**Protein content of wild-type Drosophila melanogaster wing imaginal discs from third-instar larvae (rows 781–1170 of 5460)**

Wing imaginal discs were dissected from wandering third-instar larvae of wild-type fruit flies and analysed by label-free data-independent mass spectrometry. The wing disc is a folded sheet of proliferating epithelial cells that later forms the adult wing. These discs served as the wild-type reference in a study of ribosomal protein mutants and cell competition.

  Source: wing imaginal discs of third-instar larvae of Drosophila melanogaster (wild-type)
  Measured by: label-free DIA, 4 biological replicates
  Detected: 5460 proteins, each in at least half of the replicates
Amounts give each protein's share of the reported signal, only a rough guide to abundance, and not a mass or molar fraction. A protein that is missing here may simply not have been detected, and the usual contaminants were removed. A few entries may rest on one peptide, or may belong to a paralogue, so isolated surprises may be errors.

  Abi Abelson interacting protein, isoform D | 170 ppm
  Ctl1 Choline transporter-like 1 | 170 ppm
  Cortactin Cortactin, isoform A | 170 ppm
  dco Discs overgrown protein kinase | 170 ppm
  Src42A Tyrosine-protein kinase Src42A | 170 ppm
  pav Kinesin-like protein | 170 ppm
  ND-39 NADH dehydrogenase (Ubiquinone) 39 kDa subunit, isoform A | 170 ppm
  6959 Uncharacterized protein, isoform A | 170 ppm
  scra Anillin | 170 ppm
  AhcyL1/Ahcy/AhcyL2 Adenosylhomocysteinase-like 1 | 170 ppm
  AdSL Adenylosuccinate lyase | 170 ppm
  Dmel\CG6195 AT06125p | 170 ppm
  l(2)k09848 LD47540p | 170 ppm
  Ciz1 Ciz1 zinc finger protein, isoform A | 170 ppm
  RanGAP Ran GTPase-activating protein | 170 ppm
  mus201 FI23547p1 | 170 ppm
  Ank Ankyrin 2, isoform U | 170 ppm
  borr Borealin | 170 ppm
  Sdb Titin | 170 ppm
  coro Coronin | 170 ppm
  Dref DNA replication-related element factor, isoform A | 170 ppm
  Aatf Protein Aatf | 170 ppm
  eIF2Bdelta Eukaryotic translation initiation factor 2B subunit delta, isoform A | 170 ppm
  Ubr1 E3 ubiquitin-protein ligase UBR1 | 170 ppm
  rb AP-3 complex subunit beta | 170 ppm
  Dmel\CG7182 LD21269p | 170 ppm
  Trp1 Translocation protein SEC62 | 170 ppm
  l(3)80Fj Lethal (3) 80Fj, isoform A | 170 ppm
  Mtap S-methyl-5'-thioadenosine phosphorylase | 170 ppm
  Rsf1 RNA-binding protein Rsf1 | 170 ppm
  stai Stathmin, isoform D | 170 ppm
  AGO2 Protein argonaute-2 | 170 ppm
  U2af38 Splicing factor U2af 38 kDa subunit | 160 ppm
  Etf-QO Electron transfer flavoprotein-ubiquinone oxidoreductase | 160 ppm
  SNRPG Probable small nuclear ribonucleoprotein G | 160 ppm
  Prp39 Pre-mRNA-processing factor 39 | 160 ppm
  Rfc37 Replication factor C subunit 2 | 160 ppm
  CSN6 COP9 signalosome complex subunit 6 | 160 ppm
  Dhfr Dihydrofolate reductase | 160 ppm
  Dmel\CG1737 FI19420p1 | 160 ppm
  mRpS4 U3 small nucleolar ribonucleoprotein protein IMP3 | 160 ppm
  Septin2 Septin-2 | 160 ppm
  anon-37B-2 Calcium load-activated calcium channel | 160 ppm
  jar Myosin heavy chain 95F | 160 ppm
  Arpc1 Actin-related protein 2/3 complex subunit | 160 ppm
  CtsL1 Cathepsin L1 | 160 ppm
  Hcf Host cell factor | 160 ppm
  udt LD32918p | 160 ppm
  ATPsyndelta ATP synthase, delta subunit, isoform A | 160 ppm
  Snr1 GH08712p | 160 ppm
  crok UPAR/Ly6 domain-containing protein crok | 160 ppm
  vib Vibrator, isoform B | 160 ppm
  snRNP-U1-70K U1 small nuclear ribonucleoprotein 70 kDa | 160 ppm
  Dmel\CG8915 FI18001p1 | 160 ppm
  pds5 Precocious dissociation of sisters 5, isoform A | 160 ppm
  gro Protein groucho | 160 ppm
  nesd Protein nessun dorma | 160 ppm
  ergic53 Ergic53, isoform A | 160 ppm
  Nup214 Nuclear pore complex protein Nup214 | 160 ppm
  PMCA Calcium-transporting ATPase | 160 ppm
  ND-B17 NADH dehydrogenase [ubiquinone] 1 beta subcomplex subunit 6 | 160 ppm
  alpha-Spec Spectrin alpha chain | 160 ppm
  Myo10A Myosin 10A, isoform D | 160 ppm
  mahe RNA helicase | 160 ppm
  Ostgamma GH11935p | 160 ppm
  Art4 Probable histone-arginine methyltransferase CARMER | 160 ppm
  Drp1 Dynamin related protein 1, isoform A | 160 ppm
  Spt-I Serine palmitoyltransferase 1 | 160 ppm
  Cyt-c1 Cytochrome c1, isoform A | 160 ppm
  Idh3b Isocitric dehydrogenase subunit beta | 160 ppm
  emb Exportin-1 | 160 ppm
  mIF2 FI21480p1 | 160 ppm
  Tppl Trehalose 6-phosphate phosphatase | 160 ppm
  tacc Transforming acidic coiled-coil protein, isoform K | 160 ppm
  Rpt5 26S proteasome regulatory complex subunit p50 | 160 ppm
  sle Protein slender lobes | 160 ppm
  Psat Phosphoserine aminotransferase | 160 ppm
  Ppn Papilin | 160 ppm
  Dhod Dihydroorotate dehydrogenase (quinone), mitochondrial | 160 ppm
  Rok Rho-associated protein kinase | 160 ppm
  RunxB Runt related B | 160 ppm
  BEAF-32 Boundary element associated factor | 160 ppm
  ebi F-box-like/WD repeat-containing protein ebi | 160 ppm
  CG3950 Uncharacterized protein, isoform T | 160 ppm
  Ugt302C1 GM04645p | 160 ppm
  mars Guanylate kinase-associated protein mars | 160 ppm
  Mgtor Nucleoprotein TPR | 160 ppm
  caz RNA-binding protein cabeza | 160 ppm
  Hexo1 beta-N-acetylhexosaminidase | 160 ppm
  Aladin Aladin | 160 ppm
  Dmel\CG1572 LD04844p | 160 ppm
  CG1542 Probable rRNA-processing protein EBP2 homolog | 160 ppm
  Mic26-27 MICOS complex subunit | 160 ppm
  l(3)mbt LD05287p | 160 ppm
  Dmel\CG3436 U5 small nuclear ribonucleoprotein 40 kDa protein | 150 ppm
  Sema2a Semaphorin-2A | 150 ppm
  Rpt3 26S proteasome regulatory complex subunit p48A | 150 ppm
  Fim FI19014p1 | 150 ppm
  sti Sticky, isoform B | 150 ppm
  Npl4 Nuclear protein localization protein 4 homolog | 150 ppm
  Fer2LCH Ferritin | 150 ppm
  RnrS Ribonucleoside-diphosphate reductase subunit M2 | 150 ppm
  Mybbp1A Myb-binding protein 1A | 150 ppm
  Sec24CD Secretory 24CD, isoform C | 150 ppm
  Acat2 Acetyl-CoA acetyltransferase 2 | 150 ppm
  ncd Protein claret segregational | 150 ppm
  Dmel\CG5126 LD42035p | 150 ppm
  AP-1mu Adaptor protein complex 1, mu subunit | 150 ppm
  ed Friend of echinoid, isoform H | 150 ppm
  Ranbp16 Ran-binding protein 16 | 150 ppm
  anon-21Cb IP13529p | 150 ppm
  Rtn4ip1 NAD(P)H oxidoreductase RTN4IP1, mitochondrial | 150 ppm
  Rpn13 Proteasomal ubiquitin receptor ADRM1 homolog | 150 ppm
  par-1 non-specific serine/threonine protein kinase | 150 ppm
  Dmel\CG6937 RRM domain-containing protein | 150 ppm
  Tep4 Thioester-containing protein 4, isoform C | 150 ppm
  Stt3B dolichyl-diphosphooligosaccharide--protein glycotransferase | 150 ppm
  CysRS Cysteine--tRNA ligase, cytoplasmic | 150 ppm
  cin Molybdenum cofactor synthesis protein cinnamon | 150 ppm
  Dmel\CG6583 Protein quiver | 150 ppm
  Dbp80 DEAD-box helicase Dbp80 | 150 ppm
  Dmel\CG4332 Lipid scramblase CLPTM1L | 150 ppm
  Nsf2/comt Vesicle-fusing ATPase 2 | 150 ppm
  hrg polynucleotide adenylyltransferase | 150 ppm
  CG2396 FI03455p | 150 ppm
  Dmel\CG8578 LD07988p | 150 ppm
  Dis3 Dis3, isoform A | 150 ppm
  rumi O-glucosyltransferase rumi | 150 ppm
  poe Protein purity of essence | 150 ppm
  Tina-1 Troponin C-akin-1 protein | 150 ppm
  Wdr62 WD repeat domain 62, isoform G | 150 ppm
  Vps4 vesicle-fusing ATPase | 150 ppm
  Pgm1 Phosphoglucomutase 1 | 150 ppm
  Dmel\CG11267 10 kDa heat shock protein, mitochondrial | 150 ppm
  CG3817 RRP15-like protein | 150 ppm
  Lnk Lnk, isoform D | 150 ppm
  ctrip E3 ubiquitin-protein ligase | 150 ppm
  Dmel\CG11858 Peptidyl-prolyl cis-trans isomerase | 150 ppm
  uif Uninflatable, isoform C | 150 ppm
  Agpat3 1-Acylglycerol-3-phosphate O-acyltransferase 3, isoform E | 150 ppm
  Plap Phospholipase A2 activator protein, isoform A | 150 ppm
  Rab2 Ras-related protein Rab-2 | 150 ppm
  feo Structural maintenance of chromosomes protein | 150 ppm
  Ts Thymidylate synthase | 150 ppm
  Pglym78 Phosphoglycerate mutase | 150 ppm
  BcDNA:RE07994 Nucleolar protein 16 | 150 ppm
  AGO1 Argonaute-1, isoform A | 150 ppm
  Ube4B Ubiquitin conjugation factor E4 B | 140 ppm
  Synd Syndapin, isoform C | 140 ppm
  ArfGAP3 ADP-ribosylation factor GTPase activating protein 3, isoform H | 140 ppm
  Dmel\CG31548 Ketoreductase domain-containing protein | 140 ppm
  Dmel\CG11920 FI08810p | 140 ppm
  Lcp3 Larval cuticle protein 3 | 140 ppm, seen in 3 of 4
  ND-42 NADH dehydrogenase [ubiquinone] 1 alpha subcomplex subunit 10, mitochondrial | 140 ppm
  AGBE 1,4-alpha-glucan branching enzyme | 140 ppm
  Bx42 Puff-specific protein Bx42 | 140 ppm
  Patronin Patronin | 140 ppm
  mab-21/CG4766 Protein mab-21 | 140 ppm
  CG11334 Methylthioribose-1-phosphate isomerase | 140 ppm
  Psi P-element somatic inhibitor, isoform C | 140 ppm
  Ak2 Adenylate kinase 2 | 140 ppm
  Incenp Inner centromere protein, isoform A | 140 ppm
  Ns3 Large subunit GTPase 1 homolog | 140 ppm
  LeuRS leucine--tRNA ligase | 140 ppm
  Dmel\CG4390 S-formylglutathione hydrolase | 140 ppm
  Sxl Protein sex-lethal | 140 ppm
  AIF Putative apoptosis-inducing factor 1, mitochondrial | 140 ppm
  Dmel\CG14342 IP04288p | 140 ppm, seen in 3 of 4
  Tdrd3 Tudor domain-containing protein 3 | 140 ppm
  DENR Density-regulated protein homolog | 140 ppm
  Cht2 Probable chitinase 2 | 140 ppm
  Coprox Oxygen-dependent coproporphyrinogen-III oxidase | 140 ppm
  Afg3l2 AFG3 like matrix AAA peptidase subunit 2, isoform A | 140 ppm
  glu Structural maintenance of chromosomes protein | 140 ppm
  TBPH TAR DNA-binding protein 43 | 140 ppm
  qkr58E-1 GH05812p | 140 ppm
  CG5532 Transmembrane protein 14 homolog | 140 ppm
  Trmt6 tRNA (adenine(58)-N(1))-methyltransferase non-catalytic subunit TRM6 | 140 ppm
  Rat1 5'-3' exoribonuclease 2 homolog | 140 ppm
  Chmp1 Charged multivesicular body protein 1, isoform A | 140 ppm
  Pgam5 Serine/threonine-protein phosphatase Pgam5, mitochondrial | 140 ppm
  Sbds Ribosome maturation protein SBDS | 140 ppm
  Tom70 FI03495p | 140 ppm
  ash2 Set1/Ash2 histone methyltransferase complex subunit ASH2 | 140 ppm
  eIF3e Eukaryotic translation initiation factor 3 subunit E | 140 ppm
  Nup75 Nuclear pore complex protein Nup75 | 140 ppm
  Dmel\CG12581 FI19613p1 | 140 ppm
  CG11005 LD44221p | 140 ppm
  Tpi Triosephosphate isomerase | 140 ppm
  BcDNA:LD24586 Ribosome biogenesis regulatory protein | 140 ppm
  Ctf4 WD repeat-containing protein 55 homolog | 140 ppm
  hfp Poly(U)-binding-splicing factor hfp | 140 ppm
  SMC2 Structural maintenance of chromosomes protein | 140 ppm
  Pdha Pyruvate dehydrogenase E1 component subunit alpha | 140 ppm
  Gip Putative hydroxypyruvate isomerase | 140 ppm
  CG9776 Zinc finger matrin-type protein CG9776 | 140 ppm
  velo LD13895p | 140 ppm
  Polr1C DNA-directed RNA polymerases I and III subunit RPAC1 | 140 ppm
  LSm7 U6 snRNA-associated Sm-like protein LSm7 | 140 ppm
  Dhpr Dihydropteridine reductase | 140 ppm
  Gli FI18641p1 | 140 ppm
  Glys Glycogen [starch] synthase | 140 ppm
  rig Gem-associated protein 5 | 140 ppm
  Sqor Sulfide:quinone oxidoreductase, mitochondrial | 140 ppm
  RfC38 Replication factor C 38kD subunit, isoform A | 140 ppm
  wmd Serine-threonine kinase receptor-associated protein | 140 ppm
  Rala Ras-related protein Ral-a | 140 ppm
  CG10038 FAM172 family protein homolog CG10038 | 140 ppm
  Vps26 Vacuolar protein sorting-associated protein 26 | 130 ppm
  Pex11ab Peroxin 11 | 130 ppm
  aru Arouser, isoform A | 130 ppm
  Q9VKZ7_DROME Nicalin | 130 ppm
  jbug Jitterbug, isoform N | 130 ppm
  Cnx99A Calnexin 99A, isoform A | 130 ppm
  Dmel\CG14641 Pre-mRNA-splicing factor RBM22 | 130 ppm
  Fbp1 Fat-body protein 1 | 130 ppm
  betaCOP Coatomer subunit beta | 130 ppm
  Ptp61F Tyrosine-protein phosphatase non-receptor type 61F | 130 ppm
  Sfxn2 Sideroflexin-2 | 130 ppm
  Tbca Tubulin-specific chaperone A | 130 ppm
  nst Phosphoacetylglucosamine mutase | 130 ppm
  Flo1 Flotillin-1 | 130 ppm
  SrpRalpha Signal recognition particle receptor subunit alpha homolog | 130 ppm
  Ak3 GTP:AMP phosphotransferase, mitochondrial | 130 ppm
  CG10616 Protein odr-4 homolog | 130 ppm
  ATPsynD ATP synthase subunit d, mitochondrial | 130 ppm
  Faf2 Fas-associated factor 2, isoform A | 130 ppm
  Tom40 Mitochondrial import receptor subunit TOM40 homolog 1 | 130 ppm
  Dmel\CG11790 GH08893p | 130 ppm
  Vinc Vinculin | 130 ppm
  DCTN1-p150 Dynactin subunit 1 | 130 ppm
  Dmel\CG11811 guanylate kinase | 130 ppm
  FoxK Forkhead box K, isoform N | 130 ppm
  SLIRP1 GEO13361p1 | 130 ppm
  Rme-8 Receptor mediated endocytosis 8, isoform A | 130 ppm
  SP1173 FI19426p1 | 130 ppm
  su(Hw) Zinc finger protein su(Hw) | 130 ppm
  Veneno Tudor domain-containing protein 1 | 130 ppm
  Spt6 Transcription elongation factor SPT6 | 130 ppm
  Vps36 Vacuolar protein-sorting-associated protein 36 | 130 ppm
  Klp10A Kinesin-like protein Klp10A | 130 ppm
  lds Transcription termination factor 2 | 130 ppm
  Yip1d1 Protein YIPF | 130 ppm
  Not3 CCR4-NOT transcription complex subunit 3, isoform A | 130 ppm
  FBgn 33734 LD23856p | 130 ppm
  Gyf GIGYF family protein Gyf | 130 ppm
  rhea Rhea, isoform B | 130 ppm
  mRpL37 Large ribosomal subunit protein mL37 | 130 ppm
  Nup205 Nuclear pore complex protein Nup205 | 130 ppm
  Parp Poly [ADP-ribose] polymerase | 130 ppm
  iPLA2-VIA phospholipase A2 | 130 ppm
  Mal-A5 alpha-glucosidase | 130 ppm
  Apoltp Apolipoprotein lipid transfer particle | 130 ppm
  Nulp1 BcDNA.GH11023 | 130 ppm
  Zwilch Protein zwilch | 130 ppm
  dUTPase Deoxyuridine 5'-triphosphate nucleotidohydrolase | 130 ppm
  Ubc4 Ubiquitin-conjugating enzyme E2-22 kDa | 130 ppm
  Stt3A dolichyl-diphosphooligosaccharide--protein glycotransferase | 130 ppm
  Prat Amidophosphoribosyltransferase | 130 ppm
  mud Myosin heavy chain-like, isoform B | 130 ppm
  Pp2A-29B Serine/threonine-protein phosphatase PP2A 65 kDa regulatory subunit | 130 ppm
  CG6693 J domain-containing protein CG6693 | 130 ppm
  Pp4-19C/mts Serine/threonine-protein phosphatase 4 catalytic subunit | 130 ppm
  Dmel\CG13101 LD06593p | 130 ppm, seen in 2 of 4
  Bap170 Brahma associated protein 170kD | 130 ppm
  Polr2E RPB5 homolog | 130 ppm
  Syx5 Syntaxin-5 | 130 ppm
  c12.1 Protein CWC15 homolog | 130 ppm
  Smyd4-4 SET and MYND domain-containing protein 4 | 130 ppm
  CG3224 Zinc finger protein 593 homolog | 130 ppm
  Snx1 FI18122p1 | 130 ppm
  mRpS26 Small ribosomal subunit protein mS26 | 130 ppm
  G6pd Glucose-6-phosphate 1-dehydrogenase | 130 ppm
  grh Protein grainyhead | 130 ppm
  Cbp20 Nuclear cap-binding protein subunit 2 | 130 ppm
  Sema2b Semaphorin 2b, isoform D | 130 ppm
  Prp8 Pre-mRNA processing factor 8 | 130 ppm
  l(1)G0289 LD40707p | 130 ppm
  e(y)3 Supporter of activation of yellow protein | 120 ppm
  RhoGEF2 Rho guanine nucleotide exchange factor 2, isoform D | 120 ppm
  mbo Nuclear pore complex protein Nup88 | 120 ppm
  Obp99b General odorant-binding protein 99b | 120 ppm
  Rexo5 LD29573p | 120 ppm
  cni Protein cornichon | 120 ppm
  Hibadh 3-hydroxyisobutyrate dehydrogenase, mitochondrial | 120 ppm
  CG8399 Putative ferric-chelate reductase 1 homolog | 120 ppm
  RAF2 LD37257p | 120 ppm
  rgn Regeneration, isoform B | 120 ppm
  Mtr3 FI01414p | 120 ppm
  mRpL53 Mitochondrial ribosomal protein L53 | 120 ppm
  Rrp46 FI06805p | 120 ppm
  bur GMP synthase (glutamine-hydrolyzing) | 120 ppm
  Sptr Sepiapterin reductase | 120 ppm
  Nup154 Nuclear pore complex protein Nup154 | 120 ppm
  mRpL2 Mitochondrial ribosomal protein L2 | 120 ppm
  aurB Aurora kinase B | 120 ppm
  SdhB Succinate dehydrogenase [ubiquinone] iron-sulfur subunit, mitochondrial | 120 ppm
  Sin3A Sin3A, isoform G | 120 ppm
  Mccc1 GM14617p | 120 ppm
  CoRest REST corepressor | 120 ppm
  wapl Protein wings apart-like | 120 ppm
  anon-WO0118547.80 FI21342p1 | 120 ppm
  unc-45 FI21225p1 | 120 ppm
  mRpL17 39S ribosomal protein L17, mitochondrial | 120 ppm
  Lamp1 Lysosome-associated membrane glycoprotein 5 | 120 ppm
  stck LIM domain-containing protein | 120 ppm
  Dmel\CG2004 LD10016p | 120 ppm
  Usp39 Ubiquitin carboxyl-terminal hydrolase 39 | 120 ppm
  Nfs1 Cysteine desulfurase, mitochondrial | 120 ppm
  BcDNA:AT09463 Uncharacterized protein, isoform A | 120 ppm
  Trm1 tRNA (guanine(26)-N(2))-dimethyltransferase | 120 ppm
  Fen1 Flap endonuclease 1 | 120 ppm
  mRpL11 Large ribosomal subunit protein uL11m | 120 ppm
  pum Maternal protein pumilio | 120 ppm
  CycB G2/mitotic-specific cyclin-B | 120 ppm
  Tsr1 Pre-rRNA-processing protein TSR1 homolog | 120 ppm
  Ccp84Ae Ccp84Ae | 120 ppm
  Dys Dystrophin, isoforms A/C/F/G/H | 120 ppm
  ScsbetaG Succinate--CoA ligase | 120 ppm
  l(3)72Dn Lethal (3) 72Dn, isoform B | 120 ppm
  Sccpdh1 AT14148p | 120 ppm
  Ndg Nidogen | 120 ppm
  sip2 LD08056p | 120 ppm
  eIF2Bbeta EG:100G10.3 protein | 120 ppm
  Tctp Translationally-controlled tumor protein homolog | 120 ppm
  Dmel\CG12909 CG12909 protein | 120 ppm
  Abp1 Drebrin-like protein | 120 ppm
  br/ab Broad-complex core protein isoform 6 | 120 ppm
  Surf6 Surfeit locus protein 6 homolog | 120 ppm
  Ufd1 Ubiquitin fusion degradation protein 1 homolog | 120 ppm
  Rbbp5 Retinoblastoma-binding protein 5 homolog | 120 ppm
  cpb F-actin-capping protein subunit beta | 120 ppm
  Drat Death resistor Adh domain containing target, isoform C | 120 ppm
  Rpn9 26S proteasome non-ATPase regulatory subunit 13 | 120 ppm
  EG:125H10.1 SD17974p | 120 ppm
  hoip NHP2-like protein 1 homolog | 120 ppm
  Stoml2 IP15825p | 120 ppm
  Cka Connector of kinase to AP-1, isoform E | 120 ppm
  CG3107 Presequence protease, mitochondrial | 120 ppm
  Ibf1 Insulator binding factor 1, isoform A | 120 ppm
  Lnpk Endoplasmic reticulum junction formation protein lunapark | 120 ppm
  MED1 Mediator of RNA polymerase II transcription subunit 1 | 120 ppm
  Bap111 Brahma associated protein 111kD | 120 ppm
  Naa35 N-alpha-acetyltransferase 35, NatC auxiliary subunit homolog | 120 ppm
  BcDNA.GH08385 BcDNA.GH08385 | 120 ppm
  Men-b Malic enzyme | 120 ppm
  psidin Phagocyte signaling-impaired protein | 120 ppm
  Dcr-2 Endoribonuclease Dcr-2 | 120 ppm
  CysRS-m cysteine--tRNA ligase | 110 ppm
  Dmel\CG17544 Acyl-coenzyme A oxidase | 110 ppm
  gish Gilgamesh, isoform L | 110 ppm
  Dmel\CG9330 ATP-binding cassette sub-family F member 3 | 110 ppm
  btz Protein CASC3 | 110 ppm
  mRpL27 Mitochondrial ribosomal protein L27, isoform A | 110 ppm
  BEST:LD29996 GH21273p | 110 ppm
  wds Protein will die slowly | 110 ppm
  bif Bifocal, isoform F | 110 ppm
  Dmel\CG15717 CG15717-PA | 110 ppm
  mRpL38 Mitochondrial ribosomal protein L38 | 110 ppm
  thoc5 THO complex subunit 5 | 110 ppm
  mRpL3 Mitochondrial ribosomal protein L3 | 110 ppm
  Prp6 Pre-mRNA-processing factor 6 | 110 ppm
  mt:ND3 NADH-ubiquinone oxidoreductase chain 3 | 110 ppm, seen in 3 of 4
  rl/Src64B Mitogen-activated protein kinase ERK-A | 110 ppm
  Marc FI02892p | 110 ppm
  Dmel\CG5886 GH01188p | 110 ppm
  cg Combgap, isoform L | 110 ppm
  zf30C LD23102p | 110 ppm
  Pym/l(2)dtl Partner of Y14 and mago | 110 ppm
  CBP Sarcoplasmic calcium-binding protein, isoform C | 110 ppm
  mahj Protein mahjong | 110 ppm
  mRpL23 Large ribosomal subunit protein uL23m | 110 ppm
  GstS1 Glutathione S-transferase S1 | 110 ppm
  kis Kismet, isoform C | 110 ppm
  ND-51 NADH dehydrogenase [ubiquinone] flavoprotein 1, mitochondrial | 110 ppm
  Prm Paramyosin, long form | 110 ppm
  sas Putative epidermal cell surface receptor | 110 ppm
  par-6 LD29223p | 110 ppm
  Lis-1 Lissencephaly-1 homolog | 110 ppm
  Cht6 Chitinase 6, isoform C | 110 ppm
  Polr1G GM15303p | 110 ppm
  Tlk Tousled-like kinase, isoform G | 110 ppm
  Art3 Arginine methyltransferase 3, isoform A | 110 ppm
  ens Ensconsin, isoform F | 110 ppm
  mRpS5 Mitochondrial ribosomal protein S5, isoform A | 110 ppm
  ytr U4/U6.U5 small nuclear ribonucleoprotein 27 kDa protein | 110 ppm
  bcn92 LYR motif-containing protein 4 homolog | 110 ppm
  Swip-1 EF-hand domain-containing protein D2 homolog | 110 ppm
  BcDNA:LD06317 GEO05053p1 | 110 ppm
  Dmel\CG9752 Queuosine salvage protein | 110 ppm